**Escherichia coli O83 outer membrane vesicles compared with whole parent bacteria (rows 1–260 of 521)**

Outer membrane vesicles bud from the outer membrane of Gram-negative bacteria and carry lipopolysaccharide, outer membrane proteins, lipoproteins and periplasmic contents, but normally little cytoplasm. Vesicles were collected by ultracentrifugation from filtered culture supernatant of the probiotic strain E. coli O83. Their protein content was compared with that of the whole bacteria from the same kind of broth culture. Proteins were matched to the E. coli K-12 reference proteome.

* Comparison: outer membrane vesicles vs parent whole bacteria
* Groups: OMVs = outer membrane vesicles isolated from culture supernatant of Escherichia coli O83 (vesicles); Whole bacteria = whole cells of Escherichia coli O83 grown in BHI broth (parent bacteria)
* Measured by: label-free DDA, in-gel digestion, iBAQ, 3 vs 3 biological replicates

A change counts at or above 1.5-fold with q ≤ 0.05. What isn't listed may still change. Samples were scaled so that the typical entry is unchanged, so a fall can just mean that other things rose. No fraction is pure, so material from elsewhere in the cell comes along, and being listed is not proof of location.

Of 735 proteins compared, 294 were higher and 227 lower in “OMVs” than in “Whole bacteria”.

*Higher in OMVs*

| Gene | Accession | Fold change | Same direction in |
| --- | --- | --- | --- |
| tsx | P0A927 | 2600-fold | 3/3 |
| hldE | P76658 | 560-fold | 3/3 |
| pal | P0A912 | 340-fold | 3/3 |
| ompT | P09169 | 330-fold | 3/3 |
| lpoA | P45464 | 300-fold | 3/3 |
| fliD | P24216 | 280-fold | 3/3 |
| dolP | P64596 | 280-fold | 3/3 |
| lptE | P0ADC1 | 260-fold | 3/3 |
| borD | P77330 | 260-fold | 3/3 |
| fliC | P04949 | 260-fold | 3/3 |
| mipA | P0A908 | 250-fold | 3/3 |
| accA | P0ABD5 | 170-fold | 3/3 |
| bamA | P0A940 | 160-fold | 3/3 |
| ompX | P0A917 | 140-fold | 3/3 |
| ompA | P0A910 | 140-fold | 3/3 |
| fiu | P75780 | 130-fold | 3/3 |
| lptD | P31554 | 120-fold | 3/3 |
| bamB | P77774 | 110-fold | 3/3 |
| rcsF | P69411 | 110-fold | 3/3 |
| suhB | P0ADG4 | 110-fold | 3/3 |
| prc | P23865 | 110-fold | 3/3 |
| ompW | P0A915 | 99-fold | 3/3 |
| prfC | P0A7I4 | 99-fold | 3/3 |
| yajG | P0ADA5 | 98-fold | 3/3 |
| ompC | P06996 | 86-fold | 3/3 |
| btuB | P06129 | 83-fold | 3/3 |
| nmpC | P21420 | 79-fold | 3/3 |
| accD | P0A9Q5 | 78-fold | 3/3 |
| osmE | P0ADB1 | 72-fold | 3/3 |
| fhuA | P06971 | 71-fold | 3/3 |
| lpp | P69776 | 68-fold | 3/3 |
| nlpE | P40710 | 62-fold | 3/3 |
| yfdQ | P76513 | 60-fold | 3/3 |
| mepK | P0AB06 | 60-fold | 3/3 |
| rlpA | P10100 | 59-fold | 3/3 |
| engB | P0A6P7 | 57-fold | 3/3 |
| uspA | P0AED0 | 52-fold | 3/3 |
| infC | P0A707 | 52-fold | 3/3 |
| ubiE | P0A887 | 51-fold | 3/3 |
| slyB | P0A905 | 49-fold | 3/3 |
| ygdI | P65292 | 49-fold | 3/3 |
| yhaJ | P67660 | 46-fold | 3/3 |
| grxA | P68688 | 41-fold | 3/3 |
| grxB | P0AC59 | 40-fold | 3/3 |
| nlpD | P0ADA3 | 38-fold | 3/3 |
| nrdB | P69924 | 36-fold | 3/3 |
| mprA | P0ACR9 | 35-fold | 3/3 |
| rnc | P0A7Y0 | 29-fold | 3/3 |
| rph | P0CG19 | 28-fold | 3/3 |
| ndk | P0A763 | 27-fold | 3/3 |
| recA | P0A7G6 | 26-fold | 3/3 |
| ybiS | P0AAX8 | 26-fold | 3/3 |
| yhgF | P46837 | 26-fold | 3/3 |
| sufD | P77689 | 25-fold | 3/3 |
| yniA | P77739 | 25-fold | 3/3 |
| rpmB | P0A7M2 | 24-fold | 3/3 |
| yqgE | P0A8W5 | 23-fold | 2/2 |
| hslJ | P52644 | 23-fold | 3/3 |
| crp | P0ACJ8 | 23-fold | 3/3 |
| lipA | P60716 | 23-fold | 3/3 |
| lpoB | P0AB38 | 23-fold | 3/3 |
| glpX | P0A9C9 | 23-fold | 3/3 |
| bioD2 | P0A6E9 | 22-fold | 3/3 |
| bamC | P0A903 | 22-fold | 3/3 |
| cfa | P0A9H7 | 20-fold | 3/3 |
| fis | P0A6R3 | 20-fold | 3/3 |
| arcA | P0A9Q1 | 20-fold | 3/3 |
| gmk | P60546 | 20-fold | 3/3 |
| fabG | P0AEK2 | 19-fold | 3/3 |
| slp | P37194 | 18-fold | 3/3 |
| nrdA | P00452 | 18-fold | 3/3 |
| rlmB | P63177 | 18-fold | 2/2 |
| ybaK | P0AAR3 | 18-fold | 3/3 |
| ychF | P0ABU2 | 18-fold | 3/3 |
| upp | P0A8F0 | 17-fold | 3/3 |
| purB | P0AB89 | 17-fold | 3/3 |
| ydgA | P77804 | 16-fold | 3/3 |
| narL | P0AF28 | 16-fold | 3/3 |
| avtA | P09053 | 16-fold | 3/3 |
| allR | P0ACN4 | 14-fold | 2/2 |
| ytfE | P69506 | 14-fold | 3/3 |
| pqqL | P31828 | 13-fold | 3/3 |
| mrp | P0AF08 | 13-fold | 3/3 |
| rbfA | P0A7G2 | 12-fold | 3/3 |
| psd | P0A8K1 | 12-fold | 3/3 |
| rpsB | P0A7V0 | 11-fold | 3/3 |
| yfiF | P0AGJ5 | 11-fold | 3/3 |
| rpsL | P0A7S3 | 11-fold | 3/3 |
| ydeQ | P77588 | 11-fold | 3/3 |
| glmU | P0ACC7 | 11-fold | 3/3 |
| rpsC | P0A7V3 | 11-fold | 3/3 |
| yidR | P31455 | 11-fold | 3/3 |
| yhjJ | P37648 | 10-fold | 3/3 |
| rpsE | P0A7W1 | 9.7-fold | 3/3 |
| frsA | P04335 | 9.5-fold | 3/3 |
| dcrB | P0AEE1 | 9.5-fold | 3/3 |
| rplP | P0ADY7 | 9.4-fold | 3/3 |

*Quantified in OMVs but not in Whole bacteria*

| Symbol | Protein id | Replicates detected |
| --- | --- | --- |
| flgL | P29744 | 3/3 |
| osmB | P0ADA7 | 3/3 |
| flgE | P75937 | 3/3 |
| ybaY | P77717 | 3/3 |
| flgG | P0ABX5 | 3/3 |
| yiaD | P37665 | 3/3 |
| flgB | P0ABW9 | 3/3 |
| flgC | P0ABX2 | 3/3 |
| fimG | P08190 | 3/3 |
| ydiY | P76206 | 3/3 |
| lamB | P02943 | 3/3 |
| fimF | P08189 | 3/3 |
| ymgG | Q7DFV3 | 3/3 |
| lolB | P61320 | 3/3 |
| fliK | P52614 | 3/3 |
| fnr | P0A9E5 | 3/3 |
| ompR | P0AA16 | 3/3 |
| lomR | P77184 | 3/3 |
| fimI | P39264 | 3/3 |
| ydeR | P77294 | 3/3 |
| ygeR | Q46798 | 3/3 |
| mlaA | P76506 | 3/3 |
| trmB | P0A8I5 | 3/3 |
| emtA | P0C960 | 3/3 |
| yedD | P31063 | 3/3 |
| flgF | P75938 | 3/3 |
| ibpB | P0C058 | 3/3 |
| lptM | P0ADN6 | 3/3 |
| mltB | P41052 | 3/3 |
| ymdA | P75917 | 3/3 |
| flgH | P0A6S0 | 3/3 |
| galF | P0AAB6 | 3/3 |
| aceA | P0A9G6 | 3/3 |
| tnaA | P0A853 | 3/3 |
| yfaZ | P76471 | 3/3 |
| yciF | P21362 | 3/3 |
| ibpA | P0C054 | 3/3 |
| yhcN | P64614 | 3/3 |
| fliE | P0A8T5 | 3/3 |
| yfeY | P76537 | 3/3 |
| trmJ | P0AE01 | 3/3 |
| mltC | P0C066 | 3/3 |
| yeaY | P0AA91 | 3/3 |
| fecB | P15028 | 3/3 |
| mglB | P0AEE5 | 3/3 |
| ubiT | P64599 | 3/3 |
| minC | P18196 | 3/3 |
| rsmD | P0ADX9 | 3/3 |
| amiC | P63883 | 3/3 |
| yaaA | P0A8I3 | 3/3 |
| spy | P77754 | 3/3 |
| fimC | P31697 | 3/3 |
| flu | P39180 | 3/3 |
| ytfQ | P39325 | 3/3 |
| rcsB | P0DMC7 | 3/3 |
| tatE | P0A843 | 3/3 |
| hflX | P25519 | 3/3 |
| yieP | P31475 | 3/3 |
| coaA | P0A6I3 | 3/3 |
| yahJ | P77554 | 3/3 |
| ugd | P76373 | 3/3 |
| fimD | P30130 | 3/3 |
| rlmH | P0A8I8 | 3/3 |
| der | P0A6P5 | 3/3 |
| tyrR | P07604 | 3/3 |
| thrA | P00561 | 3/3 |

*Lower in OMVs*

| Symbol | Accession | Fold change | Same direction in |
| --- | --- | --- | --- |
| gpmA | P62707 | 570-fold | 2/2 |
| yeaD | P39173 | 470-fold | 2/2 |
| gnd | P00350 | 360-fold | 3/3 |
| talB | P0A870 | 170-fold | 3/3 |
| bglA | Q46829 | 170-fold | 2/2 |
| pgi | P0A6T1 | 160-fold | 3/3 |
| pepD | P15288 | 140-fold | 3/3 |
| pepQ | P21165 | 130-fold | 3/3 |
| prlC | P27298 | 120-fold | 2/2 |
| ahpC | P0AE08 | 100-fold | 3/3 |
| groES | P0A6F9 | 99-fold | 3/3 |
| pepT | P29745 | 94-fold | 3/3 |
| gcvP | P33195 | 92-fold | 2/2 |
| codA | P25524 | 84-fold | 2/2 |
| poxB | P07003 | 81-fold | 2/2 |
| pgk | P0A799 | 77-fold | 3/3 |
| ycdX | P75914 | 75-fold | 2/2 |
| fumB | P14407 | 67-fold | 3/3 |
| kdsA | P0A715 | 65-fold | 2/2 |
| tpiA | P0A858 | 61-fold | 2/2 |
| pgm | P36938 | 59-fold | 3/3 |
| deoD | P0ABP8 | 59-fold | 3/3 |
| dapA | P0A6L2 | 58-fold | 3/3 |
| pckA | P22259 | 56-fold | 2/2 |
| dkgA | Q46857 | 56-fold | 2/2 |
| deoB | P0A6K6 | 51-fold | 3/3 |
| grxD | P0AC69 | 50-fold | 2/2 |
| sodB | P0AGD3 | 47-fold | 3/3 |
| qorA | P28304 | 43-fold | 3/3 |
| mtlD | P09424 | 41-fold | 2/2 |
| fbaA | P0AB71 | 40-fold | 3/3 |
| lysA | P00861 | 39-fold | 2/2 |
| fabB | P0A953 | 38-fold | 3/3 |
| efp | P0A6N4 | 36-fold | 3/3 |
| dps | P0ABT2 | 34-fold | 3/3 |
| purL | P15254 | 33-fold | 2/2 |
| ppa | P0A7A9 | 33-fold | 3/3 |
| pepB | P37095 | 32-fold | 3/3 |
| gldA | P0A9S5 | 31-fold | 3/3 |
| cspA | P0A9X9 | 30-fold | 3/3 |
| proA | P07004 | 30-fold | 2/2 |
| acpP | P0A6A8 | 28-fold | 3/3 |
| grcA | P68066 | 28-fold | 3/3 |
| kbl | P0AB77 | 25-fold | 3/3 |
| argS | P11875 | 25-fold | 3/3 |
| frdA | P00363 | 25-fold | 3/3 |
| ggt | P18956 | 24-fold | 2/2 |
| aspA | P0AC38 | 24-fold | 3/3 |
| rlmI | P75876 | 23-fold | 3/3 |
| fabD | P0AAI9 | 23-fold | 2/2 |
| katG | P13029 | 22-fold | 3/3 |
| cydA | P0ABJ9 | 22-fold | 3/3 |
| agp | P19926 | 22-fold | 3/3 |
| sucB | P0AFG6 | 21-fold | 2/2 |
| yfcZ | P0AD33 | 21-fold | 3/3 |
| gpsA | P0A6S7 | 19-fold | 2/2 |
| dnaK | P0A6Y8 | 19-fold | 3/3 |
| nuoG | P33602 | 19-fold | 2/2 |
| pyrI | P0A7F3 | 19-fold | 3/3 |
| gstA | P0A9D2 | 18-fold | 2/2 |
| hflK | P0ABC7 | 17-fold | 2/2 |
| ybeL | P0AAT9 | 17-fold | 2/2 |
| gadA | P69908 | 17-fold | 3/3 |
| mpl | P37773 | 17-fold | 3/3 |
| ihfA | P0A6X7 | 16-fold | 3/3 |
| nagB | P0A759 | 16-fold | 3/3 |
| icd | P08200 | 16-fold | 3/3 |
| bcp | P0AE52 | 16-fold | 3/3 |
| talA | P0A867 | 16-fold | 2/2 |
| gltX | P04805 | 16-fold | 3/3 |
| pyrB | P0A786 | 15-fold | 3/3 |
| mog | P0AF03 | 15-fold | 2/2 |
| rpmE | P0A7M9 | 15-fold | 2/2 |
| frr | P0A805 | 15-fold | 3/3 |
| pykA | P21599 | 15-fold | 3/3 |
| ppiD | P0ADY1 | 14-fold | 2/2 |
| ansB | P00805 | 14-fold | 3/3 |
| deoA | P07650 | 13-fold | 3/3 |
| purH | P15639 | 13-fold | 2/2 |
| yicC | P23839 | 12-fold | 2/2 |
| ybiB | P30177 | 12-fold | 3/3 |
| gcvT | P27248 | 12-fold | 2/2 |
| gadB | P69910 | 12-fold | 3/3 |
| yggE | P0ADS6 | 11-fold | 3/3 |
| atpC | P0A6E6 | 11-fold | 2/2 |
| fbaB | P0A991 | 11-fold | 3/3 |
| orn | P0A784 | 11-fold | 3/3 |
| ihfB | P0A6Y1 | 11-fold | 3/3 |
| grpE | P09372 | 11-fold | 3/3 |
| gmhA | P63224 | 11-fold | 3/3 |
| thrC | P00934 | 11-fold | 2/2 |
| guaA | P04079 | 11-fold | 3/3 |
| gadC | P63235 | 11-fold | 2/2 |
| cdd | P0ABF6 | 10-fold | 2/2 |
| aspS | P21889 | 10-fold | 3/3 |
| dapE | P0AED7 | 10-fold | 3/3 |
| frdB | P0AC47 | 10-fold | 3/3 |

The vesicle side is dominated by outer membrane porins and lipoproteins, together with the BAM and Lpt machinery that assembles outer membrane proteins and lipopolysaccharide. Flagellar hook, rod and filament proteins and type 1 fimbrial subunits are also enriched. Cytoplasmic enzymes of glycolysis, the pentose phosphate pathway and peptide breakdown are depleted. Flagella and fimbriae sediment at the same high speed as vesicles, so part of their enrichment may reflect co-purified appendages rather than vesicle cargo.